mrpl16 – Large ribosomal subunit protein uL16m, Neurospora crassa [F5HIJ5]

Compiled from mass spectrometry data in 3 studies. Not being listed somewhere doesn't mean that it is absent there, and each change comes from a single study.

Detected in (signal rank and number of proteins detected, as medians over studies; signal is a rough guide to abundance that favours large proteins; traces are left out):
* cultured cells	rank 1200 of 3200 (2 studies, 850 to 1500)
* mycelium	rank 1500 of 3600 (1 study)
* conidia	rank 1900 of 3600 (1 study)